== Protein content of the domestic pig adenohypophysis (rows 1–238 of 2621) ==

The adenohypophysis, or anterior pituitary, is the glandular lobe of the pituitary that makes and secretes growth hormone, prolactin, the gonadotropins, thyrotropin and the ACTH precursor pro-opiomelanocortin. These tissue samples come from the anterior pituitaries of six-month-old wild-type domestic pigs, analysed as whole-tissue lysates.

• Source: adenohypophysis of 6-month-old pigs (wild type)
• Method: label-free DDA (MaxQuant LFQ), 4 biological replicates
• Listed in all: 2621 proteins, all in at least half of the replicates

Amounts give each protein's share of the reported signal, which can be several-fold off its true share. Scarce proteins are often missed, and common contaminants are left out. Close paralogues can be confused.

1. NP_999034 (somatotropin precursor)  15%
2. XP_005665681 (prolactin isoform X1)  6%
3. XP_020942626 (hemoglobin subunit alpha-like)  4.9%
4. ALB (Albumin)  4.9%
5. HBB (Hemoglobin subunit beta)  4.6%
6. NP_999246 (secretogranin-1 precursor)  4.3%
7. POMC (Pro-opiomelanocortin)  3.3%
8. XP_003357976 (actin, cytoplasmic 2)  1.6%
9. XP_020934123  1.1%
10. PRL (Prolactin)  1%
11. XP_003122400 (tubulin beta-4B chain)  0.97%
12. GAPDH (Glyceraldehyde-3-phosphate dehydrogenase)  0.91%
13. TUBA1B (Tubulin alpha-1B chain)  0.86%
14. NP_001231582 (serotransferrin precursor)  0.79%
15. SCG2 (Secretogranin-2)  0.69%
16. NP_001090908 (carboxypeptidase E precursor)  0.64%
17. XP_001927830 (78 kDa glucose-regulated protein isoform X2)  0.55%
18. NP_001153087 (keratin, type II cytoskeletal 8)  0.49%
19. XP_005654459 (elongation factor 1-alpha 1 isoform X1)  0.49%
20. LHB (Lutropin subunit beta)  0.49%
21. XP_020955505 (histone H2B type 1-K)  0.46%
22. XP_020954784 (pyruvate kinase PKM isoform X8)  0.46%
23. HSP90AA1 (Heat shock protein HSP 90-alpha)  0.44%
24. NP_001230836 (heat shock cognate 71 kDa protein)  0.44%
25. XP_013852658 (histone H2A type 2-C)  0.39%
26. XP_003132938 (phosphatidylethanolamine-binding protein 1 isoform X1)  0.39%
27. NP_001182041 (protein disulfide-isomerase A3 precursor)  0.39%
28. XP_020944105 (prelamin-A/C isoform X1)  0.37%
29. UCHL1 (Ubiquitin carboxyl-terminal hydrolase isozyme L1)  0.35%
30. HSP90B1 (Endoplasmin)  0.34%
31. CLU (Clusterin)  0.33%
32. XP_020920570 (retinal dehydrogenase 1)  0.32%
33. CKB (Creatine kinase B-type)  0.32%
34. XP_001929445 (ATP synthase subunit beta, mitochondrial)  0.31%
35. XP_020923210 (14-3-3 protein epsilon isoform X1)  0.3%
36. IGFBP5 (Insulin-like growth factor-binding protein 5)  0.3%
37. XP_020921708 (clathrin heavy chain 1 isoform X3)  0.28%
38. PPIA (Peptidyl-prolyl cis-trans isomerase A)  0.27%
39. ATP5F1A (ATP synthase F(1) complex subunit alpha, mitochondrial)  0.27%
40. XP_020934637 (heterogeneous nuclear ribonucleoproteins A2/B1 isoform X1)  0.25%
41. TPI1 (Triosephosphate isomerase)  0.25%
42. XP_005673674  0.25%
43. PGK1 (Phosphoglycerate kinase 1)  0.24%
44. XP_020948035 (alpha-2-macroglobulin isoform X2)  0.24%
45. XP_020943663 (fructose-bisphosphate aldolase A isoform X4)  0.23%
46. XP_003129266 (annexin A5)  0.23%
47. XP_020937243 (cytoplasmic dynein 1 heavy chain 1)  0.23%
48. NP_998993 (IgG heavy chain precursor)  0.22%
49. XP_003354050 (elongation factor 2 isoform X1)  0.22%
50. P62802 (Histone H4)  0.22%
51. VIM (Vimentin)  0.21%
52. XP_003360570 (rab GDP dissociation inhibitor alpha isoform X1)  0.21%
53. XP_020950937 (alpha-enolase isoform X1)  0.2%
54. CALR (Calreticulin)  0.2%
55. HP (Haptoglobin)  0.19%
56. XP_020919685 (heterogeneous nuclear ribonucleoprotein K isoform X3)  0.19%
57. SOD1 (Superoxide dismutase [Cu-Zn])  0.19%
58. XP_003125211 (calmodulin)  0.19%
59. VCP (Transitional endoplasmic reticulum ATPase)  0.19%
60. NP_001106151 (transketolase)  0.18%
61. CHGA (Chromogranin-A)  0.18%
62. NP_001098757 (neuroendocrine protein 7B2 precursor)  0.17%
63. LDHB (L-lactate dehydrogenase B chain)  0.17%
64. XP_020955779 (tubulin beta-2A chain)  0.17%
65. NP_001231417 (nucleobindin-1 precursor)  0.17%
66. XP_013849361 (spectrin alpha chain, non-erythrocytic 1)  0.17%
67. XP_001927836 (dihydropyrimidinase-related protein 2 isoform X1)  0.16%
68. XP_020947197 (myosin-9)  0.16%
69. XP_005652636 (keratin, type I cytoskeletal 18)  0.16%
70. XP_003131485 (keratin, type I cytoskeletal 19)  0.16%
71. NP_001072131 (protein DJ-1)  0.16%
72. XP_005657006 (synaptic vesicle membrane protein VAT-1 homolog)  0.16%
73. XP_005652652 (gamma-enolase isoform X1)  0.15%
74. XP_020922086 (protein disulfide-isomerase)  0.15%
75. HSPA1B (Heat shock 70 kDa protein 1B)  0.15%
76. XP_020943881 (spectrin beta chain, non-erythrocytic 1 isoform X1)  0.14%
77. XP_005672670 (annexin A6)  0.14%
78. XP_020930797 (heterogeneous nuclear ribonucleoprotein A3 isoform X5)  0.13%
79. XP_020937735 (immunoglobulin heavy variable 3-23)  0.13%
80. NP_001231042 (fibrinogen beta chain precursor)  0.13%
81. XP_020918612 (hypoxia up-regulated protein 1 isoform X4)  0.13%
82. GOT2 (Aspartate aminotransferase, mitochondrial)  0.13%
83. MDH1 (Malate dehydrogenase, cytoplasmic)  0.12%
84. CGA (Glycoprotein hormones alpha chain)  0.12%
85. XP_001925946 (secretogranin-3)  0.12%
86. NP_001093665 (eukaryotic initiation factor 4A-II)  0.12%
87. NP_001032810 (cathepsin D precursor)  0.12%
88. MIF (Macrophage migration inhibitory factor)  0.12%
89. CFL1 (Cofilin-1)  0.12%
90. XP_020936016 (ubiquitin-like modifier-activating enzyme 1)  0.11%
91. XP_020946026 (plectin isoform X4)  0.11%
92. XP_005663427 (tropomyosin alpha-3 chain isoform X15)  0.11%
93. XP_005654810 (heterogeneous nuclear ribonucleoprotein M isoform X1)  0.11%
94. C3 (Complement C3)  0.11%
95. XP_020955502 (histone H2B type 1-J)  0.11%
96. XP_020927549 (saposin-B-Val isoform X6)  0.11%
97. NP_001231453 (fibrinogen gamma chain precursor)  0.11%
98. XP_003483583 (phosphoglycerate mutase 1)  0.11%
99. NP_001034838 (dickkopf-related protein 3 precursor)  0.11%
100. XP_001929355 (alpha-internexin)  0.11%
101. XP_005660829 (neutral alpha-glucosidase AB isoform X3)  0.11%
102. NP_001182048 (protein disulfide-isomerase A6 precursor)  0.11%
103. NP_001161113 (copper transport protein ATOX1)  0.1%
104. AKR1A1 (Aldo-keto reductase family 1 member A1)  0.1%
105. XP_020951556 (splicing factor, proline- and glutamine-rich isoform X1)  0.1%
106. APOA1 (Apolipoprotein A-I)  0.1%
107. ACO2 (Aconitate hydratase, mitochondrial)  0.1%
108. XP_020949539 (peptidyl-prolyl cis-trans isomerase B)  0.1%
109. NP_001231082 (malate dehydrogenase, mitochondrial)  0.1%
110. NP_001231403 (peroxiredoxin-2)  0.1%
111. XP_020938403 (glutathione S-transferase P-like isoform X3)  0.1%
112. XP_020941916 (neurosecretory protein VGF)  0.099%
113. XP_020957142 (fibrinogen alpha chain isoform X1)  0.099%
114. XP_020933437 (elongation factor 1-alpha 2)  0.099%
115. TXN (Thioredoxin)  0.099%
116. XP_020919438 (ATP-dependent RNA helicase A isoform X1)  0.096%
117. XP_001928111 (14-3-3 protein eta)  0.096%
118. VDAC1 (Non-selective voltage-gated ion channel VDAC1)  0.095%
119. RPN1 (Dolichyl-diphosphooligosaccharide--protein glycosyltransferase subunit 1)  0.095%
120. XP_003355931 (alpha-actinin-4 isoform X3)  0.094%
121. NP_001231795 (60S acidic ribosomal protein P2)  0.091%
122. ATP6V1A (V-type proton ATPase catalytic subunit A)  0.091%
123. XP_005666120 (heat shock protein HSP 90-beta isoform X1)  0.091%
124. XP_005660855 (elongation factor 1-gamma)  0.09%
125. XP_020928360 (GTP-binding nuclear protein Ran)  0.09%
126. XP_020953154 (guanine nucleotide-binding protein G(I)/G(S)/G(T) subunit beta-1)  0.09%
127. GPI (Glucose-6-phosphate isomerase)  0.089%
128. RACK1 (Small ribosomal subunit protein RACK1)  0.089%
129. XP_003126410 (cullin-associated NEDD8-dissociated protein 1)  0.089%
130. HMGB1 (High mobility group protein B1)  0.089%
131. XP_020952403 (peroxiredoxin-1)  0.089%
132. XP_020939989 (heterogeneous nuclear ribonucleoprotein H isoform X7)  0.088%
133. HPX (Hemopexin)  0.087%
134. NP_001254763 (protein disulfide-isomerase A4 precursor)  0.087%
135. XP_020936152 (immunoglobulin superfamily member 1 isoform X1)  0.086%
136. XP_003133393 (ADP/ATP translocase 1)  0.086%
137. ATP1A1 (Sodium/potassium-transporting ATPase subunit alpha-1)  0.085%
138. XP_020944416 (14-3-3 protein zeta/delta isoform X1)  0.085%
139. XP_020950008 (heterogeneous nuclear ribonucleoprotein L)  0.085%
140. XP_020921327 (talin-1 isoform X3)  0.083%
141. TUBB (Tubulin beta chain)  0.081%
142. XP_020943521 (14-3-3 protein theta)  0.079%
143. XP_003360037 (protein-glutamine gamma-glutamyltransferase 2)  0.078%
144. XP_020957544 (heterogeneous nuclear ribonucleoprotein D0 isoform X4)  0.078%
145. XP_020938935 (nucleobindin-2)  0.077%
146. XP_020950447 (myosin-14 isoform X5)  0.075%
147. XP_020947146 (probable ATP-dependent RNA helicase DDX17, partial)  0.074%
148. XP_020954569 (ras GTPase-activating-like protein IQGAP1)  0.074%
149. XP_020934812 (calnexin isoform X1)  0.073%
150. NP_001241645 (60 kDa heat shock protein, mitochondrial)  0.073%
151. XP_020934292 (staphylococcal nuclease domain-containing protein 1)  0.072%
152. XP_003125105 (poly(rC)-binding protein 1)  0.072%
153. VDAC2 (Non-selective voltage-gated ion channel VDAC2)  0.071%
154. AHCY (Adenosylhomocysteinase)  0.071%
155. XP_003354039 (lamin-B2)  0.071%
156. XP_020939457 (interleukin enhancer-binding factor 3 isoform X4)  0.07%
157. NP_001231489 (vesicle-fusing ATPase)  0.07%
158. XP_003134080 (microtubule-associated protein 1B isoform X1)  0.07%
159. NP_001230356 (T-complex protein 1 subunit alpha)  0.07%
160. ANXA2 (Annexin A2)  0.07%
161. XP_020925421 (neuroserpin)  0.069%
162. XP_003123930 (lamin-B1)  0.069%
163. XP_003483427 (V-type proton ATPase subunit B, brain isoform)  0.068%
164. XP_003357777 (cytoplasmic aconitate hydratase)  0.068%
165. XP_005652426 (alpha-2-HS-glycoprotein)  0.066%
166. XP_001928742 (coatomer subunit alpha isoform X2)  0.065%
167. XP_020930619 (nucleolin isoform X2)  0.065%
168. XP_001926739 (ras-related protein Rab-2A)  0.065%
169. XP_020932879 (dolichyl-diphosphooligosaccharide--protein glycosyltransferase subunit 2 isoform X4)  0.065%
170. XP_005663912 (heterogeneous nuclear ribonucleoprotein A1 isoform X2)  0.064%
171. MYL6 (Myosin light polypeptide 6)  0.064%
172. XP_020923476 (eukaryotic translation initiation factor 5A-1 isoform X2)  0.064%
173. NP_001231109 (T-complex protein 1 subunit gamma)  0.063%
174. XP_020932909 (ADP-ribosylation factor 1 isoform X3)  0.063%
175. XP_013833854 (serpin A3-8)  0.063%
176. XP_020952753 (guanine nucleotide-binding protein G(o) subunit alpha isoform X1)  0.063%
177. XP_020924178 (inter-alpha-trypsin inhibitor heavy chain H4 isoform X11)  0.062%
178. XP_020932224 (T-complex protein 1 subunit epsilon isoform X1)  0.062%
179. XP_020951657 (adenylyl cyclase-associated protein 1 isoform X1)  0.062%
180. XP_001924955 (heat shock 70 kDa protein 13)  0.061%
181. NP_001093400 (fatty acid synthase)  0.061%
182. HSPB1 (Heat shock protein beta-1)  0.061%
183. XP_003358947 (T-complex protein 1 subunit theta)  0.06%
184. RPSA (Small ribosomal subunit protein uS2)  0.06%
185. NP_001072152 (glutathione S-transferase mu 2)  0.06%
186. XP_013845300 (metalloproteinase inhibitor 2 isoform X3)  0.059%
187. XP_020933911 (glycogen phosphorylase, brain form)  0.059%
188. XP_020921798 (rho GDP-dissociation inhibitor 1 isoform X2)  0.059%
189. XP_013852749 (UPF0577 protein KIAA1324 homolog isoform X3)  0.058%
190. XP_003358329 (vesicle-associated membrane protein 2)  0.057%
191. NP_001230113 (hexokinase-1)  0.057%
192. XP_020929418 (nidogen-1 isoform X2)  0.057%
193. XP_003483480 (endoplasmic reticulum resident protein 29)  0.056%
194. XP_020938343 (unconventional myosin-VI isoform X9)  0.056%
195. XP_003484266 (vesicle-trafficking protein SEC22b)  0.056%
196. QDPR (Dihydropteridine reductase)  0.056%
197. GDI2 (Rab GDP dissociation inhibitor beta)  0.056%
198. XP_020956671 (WD repeat-containing protein 1)  0.055%
199. XP_013846116 (nucleophosmin)  0.055%
200. DDX39B (Spliceosome RNA helicase DDX39B)  0.055%
201. SDHA (Succinate dehydrogenase [ubiquinone] flavoprotein subunit, mitochondrial)  0.054%
202. XP_020940379 (fibrillin-2)  0.054%
203. NP_001163991 (T-complex protein 1 subunit beta)  0.054%
204. XP_013850634 (matrin-3 isoform X4)  0.053%
205. TMSB4 (Thymosin beta-4)  0.053%
206. RNH1 (Ribonuclease inhibitor)  0.053%
207. NP_001177104 (enoyl-CoA hydratase, mitochondrial)  0.053%
208. XP_003481579 (hsc70-interacting protein)  0.053%
209. XP_020925190 (coatomer subunit beta)  0.053%
210. RPLP0 (Large ribosomal subunit protein uL10)  0.053%
211. XP_003131576 (importin subunit beta-1)  0.053%
212. XP_005661680 (histidine triad nucleotide-binding protein 1)  0.052%
213. RPS3 (Small ribosomal subunit protein uS3)  0.052%
214. NP_001254623 (ceruloplasmin precursor)  0.052%
215. XP_020942084 (major vault protein)  0.051%
216. XP_020951173 (heterogeneous nuclear ribonucleoprotein R isoform X2)  0.051%
217. NP_001230144 (exportin-2)  0.051%
218. XP_005673018 (14-3-3 protein beta/alpha)  0.051%
219. GOT1 (Aspartate aminotransferase, cytoplasmic)  0.051%
220. PFKM (ATP-dependent 6-phosphofructokinase, muscle type)  0.051%
221. XP_005661711 (heat shock 70 kDa protein 4)  0.05%
222. XP_005666819 (general vesicular transport factor p115)  0.05%
223. MSN (Moesin)  0.049%
224. HADHA (Trifunctional enzyme subunit alpha, mitochondrial)  0.049%
225. XP_020933696 (ribosome-binding protein 1 isoform X2)  0.049%
226. PRDX6 (Peroxiredoxin-6)  0.049%
227. LAP3 (Cytosol aminopeptidase)  0.049%
228. XP_003122217 (syntaxin-binding protein 1 isoform X2)  0.048%
229. NP_001231345 (profilin-1)  0.048%
230. UBA52/UBC (Ubiquitin-ribosomal protein eL40 fusion protein)  0.048%
231. XP_020953906 (heterogeneous nuclear ribonucleoproteins C1/C2 isoform X2)  0.047%
232. XP_003357180 (tripeptidyl-peptidase 1 isoform X1)  0.047%
233. FSHB (Follitropin subunit beta)  0.047%
234. XP_005662075 (T-complex protein 1 subunit zeta)  0.047%
235. XP_020951155 (basement membrane-specific heparan sulfate proteoglycan core protein isoform X17)  0.046%
236. XP_013847913 (ezrin)  0.046%
237. XP_020948034 (pregnancy zone protein)  0.046%
238. PPP2R1A (Serine/threonine-protein phosphatase 2A 65 kDa regulatory subunit A alpha isoform)  0.046%

Growth hormone (somatotropin) leads the list; prolactin, secretogranin-1, pro-opiomelanocortin, secretogranin-2, carboxypeptidase E and the lutropin beta subunit are also abundant. These are the hormones and secretory-granule proteins of the main anterior pituitary cell types. Hemoglobin, albumin and serotransferrin rank high because the gland is richly vascularised and the tissue holds blood.